Clostridioides difficile csrA Translational regulator CsrA

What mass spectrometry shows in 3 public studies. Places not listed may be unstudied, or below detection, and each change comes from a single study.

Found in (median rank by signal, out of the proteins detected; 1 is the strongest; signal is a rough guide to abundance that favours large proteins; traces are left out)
- cultured cells; no. 240 of 1600 (3 studies, 200 to 320)
- cultured cells (Clostridioides difficile with Agathobacter rectalis); no. 470 of 1700 (1 study)

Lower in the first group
- co-culture with Agathobacter rectalis vs mono-culture, in Clostridioides difficile 630 grown anaerobically in mGAM medium: 1.7-fold (n=4)